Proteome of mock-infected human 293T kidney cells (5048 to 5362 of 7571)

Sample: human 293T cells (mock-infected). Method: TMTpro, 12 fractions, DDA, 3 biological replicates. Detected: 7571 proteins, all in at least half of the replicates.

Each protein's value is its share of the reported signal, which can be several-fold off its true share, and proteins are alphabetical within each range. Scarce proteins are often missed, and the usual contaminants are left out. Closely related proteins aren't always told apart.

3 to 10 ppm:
gene,protein
ABRAXAS1,BRCA1-A complex subunit Abraxas 1
ACAP2,"Arf-GAP with coiled-coil, ANK repeat and PH domain-containing protein 2"
ADCY9,Adenylate cyclase type 9
AGPAT3,1-acyl-sn-glycerol-3-phosphate acyltransferase gamma
ALAS1,"5-aminolevulinate synthase, non-specific, mitochondrial"
ANKRD28,Serine/threonine-protein phosphatase 6 regulatory ankyrin repeat subunit A
APPL2,DCC-interacting protein 13-beta
ARHGAP8,Rho GTPase-activating protein 8
ASF1A,Histone chaperone ASF1A
ASPM,Abnormal spindle-like microcephaly-associated protein
ATAD2B,ATPase family AAA domain-containing protein 2B
ATF1,Cyclic AMP-dependent transcription factor ATF-1
ATP11C,Phospholipid-transporting ATPase IG
ATP7A,Copper-transporting ATPase 1
BACC1,BPTF-associated chromatin complex component 1
BAG1,BAG family molecular chaperone regulator 1
BAHD1,Bromo adjacent homology domain-containing 1 protein
BAK1,Bcl-2 homologous antagonist/killer
BCL7A,B-cell CLL/lymphoma 7 protein family member A
BID,BH3-interacting domain death agonist
BLOC1S3,Biogenesis of lysosome-related organelles complex 1 subunit 3
BLOC1S4,Biogenesis of lysosome-related organelles complex 1 subunit 4
C18orf21,UPF0711 protein C18orf21
C2orf72,Uncharacterized protein C2orf72
C3,Complement C3
C5orf24,UPF0461 protein C5orf24
CARNMT1,Carnosine N-methyltransferase
CASC3,Protein CASC3
CCDC138,Coiled-coil domain-containing protein 138
CCDC14,Coiled-coil domain-containing protein 14
CCNL2,Cyclin-L2
CEBPA,CCAAT/enhancer-binding protein alpha
CENPC,Centromere protein C
CENPH,Centromere protein H
CENPQ,Centromere protein Q
CEP135,Centrosomal protein of 135 kDa
CHURC1,Protein Churchill
COL4A2,Collagen alpha-2(IV) chain
COL5A2,Collagen alpha-2(V) chain
COMMD8,COMM domain-containing protein 8
COQ6,"Ubiquinone biosynthesis monooxygenase COQ6, mitochondrial"
COQ8B,"Atypical kinase COQ8B, mitochondrial"
CORO1A,Coronin-1A
CORO2A,Coronin-2A
COX7C,"Cytochrome c oxidase subunit 7C, mitochondrial"
CRABP2,Cellular retinoic acid-binding protein 2
CTDNEP1,CTD nuclear envelope phosphatase 1
CUEDC2,CUE domain-containing protein 2
CYBC1,Cytochrome b-245 chaperone 1
CYHR1,Cysteine and histidine-rich protein 1
CYP2J2,Cytochrome P450 2J2
D2HGDH,"D-2-hydroxyglutarate dehydrogenase, mitochondrial"
DAAM1,Disheveled-associated activator of morphogenesis 1
DCAF15,DDB1- and CUL4-associated factor 15
DFFB,DNA fragmentation factor subunit beta
DGKZ,Diacylglycerol kinase zeta
DMPK,Myotonin-protein kinase
DOLPP1,Dolichyldiphosphatase 1
DSCC1,Sister chromatid cohesion protein DCC1
DUS1L,tRNA-dihydrouridine(16/17) synthase [NAD(P)(+)]-like
DYNC2LI1,Cytoplasmic dynein 2 light intermediate chain 1
E2F3,Transcription factor E2F3
ECHDC3,"Enoyl-CoA hydratase domain-containing protein 3, mitochondrial"
EFR3A,Protein EFR3 homolog A
EIF1AD,Probable RNA-binding protein EIF1AD
EOGT,EGF domain-specific O-linked N-acetylglucosamine transferase
EPHA7,Ephrin type-A receptor 7
ERI1,3'-5' exoribonuclease 1
ESRP2,Epithelial splicing regulatory protein 2
FAM120B,Constitutive coactivator of peroxisome proliferator-activated receptor gamma
FAM20B,Glycosaminoglycan xylosylkinase
FAM210A,Protein FAM210A
FAM76B,Protein FAM76B
FBXO11,F-box only protein 11
FBXO38,F-box only protein 38
FKBP7,Peptidyl-prolyl cis-trans isomerase FKBP7
FKRP,Ribitol 5-phosphate transferase FKRP
FN3KRP,Ketosamine-3-kinase
FNBP1L,Formin-binding protein 1-like
FOXP1,Forkhead box protein P1
FYTTD1,UAP56-interacting factor
GALNS,N-acetylgalactosamine-6-sulfatase
GBE1,"1,4-alpha-glucan-branching enzyme"
GFER,FAD-linked sulfhydryl oxidase ALR
GGA2,ADP-ribosylation factor-binding protein GGA2
GID8,Glucose-induced degradation protein 8 homolog
GLRX2,"Glutaredoxin-2, mitochondrial"
GNB4,Guanine nucleotide-binding protein subunit beta-4
GOLPH3L,Golgi phosphoprotein 3-like
GPR107,Protein GPR107
GRAMD1A,Protein Aster-A
GSDMA,Gasdermin-A
HAUS8,HAUS augmin-like complex subunit 8
HDAC6,Protein deacetylase HDAC6
HDGFL3,Hepatoma-derived growth factor-related protein 3
HEATR6,HEAT repeat-containing protein 6
HKDC1,Hexokinase HKDC1
HNF1A,Hepatocyte nuclear factor 1-alpha
HS1BP3,HCLS1-binding protein 3
IFT172,Intraflagellar transport protein 172 homolog
IFT81,Intraflagellar transport protein 81 homolog
IGF2,Insulin-like growth factor 2
IL17RA,Interleukin-17 receptor A
IMPA2,Inositol monophosphatase 2
IMPACT,Protein IMPACT
IRAK1,Interleukin-1 receptor-associated kinase 1
ITPR1,"Inositol 1,4,5-trisphosphate-gated calcium channel ITPR1"
IVNS1ABP,Influenza virus NS1A-binding protein
JAM3,Junctional adhesion molecule C
JMY,Junction-mediating and -regulatory protein
KANSL1,KAT8 regulatory NSL complex subunit 1
KCTD10,BTB/POZ domain-containing adapter for CUL3-mediated RhoA degradation protein 3
KDM3A,Lysine-specific demethylase 3A
KIF18B,Kinesin-like protein KIF18B
KIF5A,Kinesin heavy chain isoform 5A
KIFAP3,Kinesin-associated protein 3
KLHL11,Kelch-like protein 11
KLHL7,Kelch-like protein 7
KNL1,Outer kinetochore KNL1 complex subunit KNL1
L3MBTL3,Lethal(3)malignant brain tumor-like protein 3
LAD1,Ladinin-1
LIMD1,LIM domain-containing protein 1
LIN9,Protein lin-9 homolog
LIPT2,"Octanoyl-[acyl-carrier-protein]:protein N-octanoyltransferase LIPT2, mitochondrial"
LRATD2,Protein LRATD2
LRP2,Low-density lipoprotein receptor-related protein 2
MAGI3,"Membrane-associated guanylate kinase, WW and PDZ domain-containing protein 3"
MANEAL,"Glycoprotein endo-alpha-1,2-mannosidase-like protein"
MAPK8,Mitogen-activated protein kinase 8
MAPKAPK2,MAP kinase-activated protein kinase 2
MBIP,MAP3K12-binding inhibitory protein 1
MCUB,"Calcium uniporter regulatory subunit MCUb, mitochondrial"
MELK,Maternal embryonic leucine zipper kinase
MEP1A,Meprin A subunit alpha
MET,Hepatocyte growth factor receptor
METTL15,12S rRNA N(4)-cytidine methyltransferase METTL15
MGARP,Protein MGARP
MGAT4B,"Alpha-1,3-mannosyl-glycoprotein 4-beta-N-acetylglucosaminyltransferase B"
MIDEAS,Mitotic deacetylase-associated SANT domain protein
MITD1,MIT domain-containing protein 1
MKNK1,MAP kinase-interacting serine/threonine-protein kinase 1
MLF2,Myeloid leukemia factor 2
MLX,Max-like protein X
MLYCD,"Malonyl-CoA decarboxylase, mitochondrial"
MRGBP,MRG/MORF4L-binding protein
MRPS18C,Small ribosomal subunit protein bS18m
MSL3,MSL complex subunit 3
MT-ND2,NADH-ubiquinone oxidoreductase chain 2
MTFP1,Mitochondrial fission process protein 1
MTFR1,Mitochondrial fission regulator 1
MTMR6,"Phosphatidylinositol-3,5-bisphosphate 3-phosphatase MTMR6"
MTRF1L,"Peptide chain release factor 1-like, mitochondrial"
MYL6B,Myosin light chain 6B
MYLK,"Myosin light chain kinase, smooth muscle"
NAT14,Probable N-acetyltransferase 14
NAT8,N-acetyltransferase 8
NBEAL1,Neurobeachin-like protein 1
NCK1,SH2/SH3 adapter protein NCK1
NCOA2,Nuclear receptor coactivator 2
NDRG2,Protein NDRG2
NDUFA3,NADH dehydrogenase [ubiquinone] 1 alpha subcomplex subunit 3
NECAP1,Adaptin ear-binding coat-associated protein 1
NFYB,Nuclear transcription factor Y subunit beta
NR2F6,Nuclear receptor subfamily 2 group F member 6
NRDE2,Nuclear exosome regulator NRDE2
NSMCE1,Non-structural maintenance of chromosomes element 1 homolog
NSMCE4A,Non-structural maintenance of chromosomes element 4 homolog A
NUFIP1,FMR1-interacting protein NUFIP1
ORMDL2,ORM1-like protein 2
OSBPL1A,Oxysterol-binding protein-related protein 1
OTUB2,Ubiquitin thioesterase OTUB2
OXR1,Oxidation resistance protein 1
PAFAH2,"Platelet-activating factor acetylhydrolase 2, cytoplasmic"
PALM,Paralemmin-1
PARP14,Protein mono-ADP-ribosyltransferase PARP14
PAXX,Protein PAXX
PCGF6,Polycomb group RING finger protein 6
PDZD11,PDZ domain-containing protein 11
PEA15,Astrocytic phosphoprotein PEA-15
PEX5,Peroxisomal targeting signal 1 receptor
PHACTR4,Phosphatase and actin regulator 4
PHF10,PHD finger protein 10
PHKG2,"Phosphorylase b kinase gamma catalytic chain, liver/testis isoform"
PIAS1,E3 SUMO-protein ligase PIAS1
PKN3,Serine/threonine-protein kinase N3
PLBD1,Phospholipase B-like 1
PLEKHG3,Pleckstrin homology domain-containing family G member 3
PLXND1,Plexin-D1
PON3,Serum paraoxonase/lactonase 3
POU2F1,"POU domain, class 2, transcription factor 1"
PPP1CC,Serine/threonine-protein phosphatase PP1-gamma catalytic subunit
PPP1R21,Protein phosphatase 1 regulatory subunit 21
PPP2R2D,Serine/threonine-protein phosphatase 2A 55 kDa regulatory subunit B delta isoform
PPP6R1,Serine/threonine-protein phosphatase 6 regulatory subunit 1
PRKAB1,5'-AMP-activated protein kinase subunit beta-1
PRKACB,cAMP-dependent protein kinase catalytic subunit beta
PRKD2,Serine/threonine-protein kinase D2
PRKD3,Serine/threonine-protein kinase D3
PRMT9,Protein arginine N-methyltransferase 9
PRPF39,Pre-mRNA-processing factor 39
PTGR2,Prostaglandin reductase 2
PTPN2,Tyrosine-protein phosphatase non-receptor type 2
PWWP3A,PWWP domain-containing DNA repair factor 3A
QSER1,Glutamine and serine-rich protein 1
RAB33B,Ras-related protein Rab-33B
RABEP2,Rab GTPase-binding effector protein 2
RABGAP1L,Rab GTPase-activating protein 1-like
RALYL,RNA-binding Raly-like protein
RAMAC,RNA guanine-N7 methyltransferase activating subunit
RASA1,Ras GTPase-activating protein 1
RBFA,"Putative ribosome-binding factor A, mitochondrial"
RC3H1,Roquin-1
RCHY1,RING finger and CHY zinc finger domain-containing protein 1
REL,Proto-oncogene c-Rel
RLF,Zinc finger protein Rlf
RNF123,E3 ubiquitin-protein ligase RNF123
RNF128,E3 ubiquitin-protein ligase RNF128
RNF138,E3 ubiquitin-protein ligase RNF138
RNF181,E3 ubiquitin-protein ligase RNF181
RNF5,E3 ubiquitin-protein ligase RNF5
ROBO1,Roundabout homolog 1
RPE,Ribulose-phosphate 3-epimerase
RPS6KB1,Ribosomal protein S6 kinase beta-1
RSBN1,Lysine-specific demethylase 9
RTL8C,Retrotransposon Gag-like protein 8C
RTN1,Reticulon-1
RUFY3,Protein RUFY3
SAMD4B,Protein Smaug homolog 2
SCRN2,Secernin-2
SECISBP2,Selenocysteine insertion sequence-binding protein 2
SELENOO,"Protein adenylyltransferase SelO, mitochondrial"
SEMA4G,Semaphorin-4G
SENP1,Sentrin-specific protease 1
SERPINF1,Pigment epithelium-derived factor
SFT2D3,Vesicle transport protein SFT2C
SGO1,Shugoshin 1
SGTB,Small glutamine-rich tetratricopeptide repeat-containing protein beta
SH3BP1,SH3 domain-binding protein 1
SINHCAF,SIN3-HDAC complex-associated factor
SLC12A4,Solute carrier family 12 member 4
SLC25A14,Brain mitochondrial carrier protein 1
SLC25A23,Mitochondrial adenyl nucleotide antiporter SLC25A23
SLC25A33,Solute carrier family 25 member 33
SLC25A36,Solute carrier family 25 member 36
SLC39A6,Zinc transporter ZIP6
SLC7A6OS,Probable RNA polymerase II nuclear localization protein SLC7A6OS
SMAD2,Mothers against decapentaplegic homolog 2
SMARCAL1,SWI/SNF-related matrix-associated actin-dependent regulator of chromatin subfamily A-like protein 1
SMG5,Nonsense-mediated mRNA decay factor SMG5
SMG7,Nonsense-mediated mRNA decay factor SMG7
SMPDL3A,Cyclic GMP-AMP phosphodiesterase SMPDL3A
SNX30,Sorting nexin-30
SPINDOC,Spindlin interactor and repressor of chromatin-binding protein
SS18L1,Calcium-responsive transactivator
STK3,Serine/threonine-protein kinase 3
SUPT7L,STAGA complex 65 subunit gamma
SVIP,Small VCP/p97-interacting protein
SYNRG,Synergin gamma
TAB2,TGF-beta-activated kinase 1 and MAP3K7-binding protein 2
TAF1,Transcription initiation factor TFIID subunit 1
TAF1C,TATA box-binding protein-associated factor RNA polymerase I subunit C
TAGLN,Transgelin
TANGO6,Transport and Golgi organization protein 6 homolog
TBP,TATA-box-binding protein
TCF3,Transcription factor E2-alpha
TCF7L2,Transcription factor 7-like 2
TDRD3,Tudor domain-containing protein 3
THAP4,Peroxynitrite isomerase THAP4
TICRR,Treslin
TIMM17A,Mitochondrial import inner membrane translocase subunit Tim17-A
TIPIN,TIMELESS-interacting protein
TMBIM6,Bax inhibitor 1
TMEM135,Transmembrane protein 135
TMEM41B,Transmembrane protein 41B
TNIK,TRAF2 and NCK-interacting protein kinase
TOR4A,Torsin-4A
TRAM2,Translocating chain-associated membrane protein 2
TRIOBP,TRIO and F-actin-binding protein
TRPS1,Zinc finger transcription factor Trps1
TRUB2,"Pseudouridylate synthase TRUB2, mitochondrial"
TSC1,Hamartin
TSEN54,tRNA-splicing endonuclease subunit Sen54
TSPAN4,Tetraspanin-4
TTC13,Tetratricopeptide repeat protein 13
TTC21B,Tetratricopeptide repeat protein 21B
TUT4,Terminal uridylyltransferase 4
TYW3,tRNA wybutosine-synthesizing protein 3 homolog
UBN2,Ubinuclein-2
UNC119B,Protein unc-119 homolog B
UNC13A,Protein unc-13 homolog A
UNK,RING finger protein unkempt homolog
UPP1,Uridine phosphorylase 1
URGCP,Up-regulator of cell proliferation
USP3,Ubiquitin carboxyl-terminal hydrolase 3
USP38,Ubiquitin carboxyl-terminal hydrolase 38
USP6NL,USP6 N-terminal-like protein
UXS1,UDP-glucuronic acid decarboxylase 1
VMA12,Vacuolar ATPase assembly protein VMA12
VPS13B,Intermembrane lipid transfer protein VPS13B
VPS37B,Vacuolar protein sorting-associated protein 37B
WASF1,Actin-binding protein WASF1
WASL,Actin nucleation-promoting factor WASL
WDR54,WD repeat-containing protein 54
WDR59,GATOR2 complex protein WDR59
WDR7,WD repeat-containing protein 7
WWOX,WW domain-containing oxidoreductase
YAP1,Transcriptional coactivator YAP1
ZC2HC1A,Zinc finger C2HC domain-containing protein 1A
ZFYVE21,Zinc finger FYVE domain-containing protein 21
ZHX1,Zinc fingers and homeoboxes protein 1
ZNF217,Zinc finger protein 217
ZNF280D,Zinc finger protein 280D
ZNF574,Zinc finger protein 574
ZNF771,Zinc finger protein 771
ZNF91,Zinc finger protein 91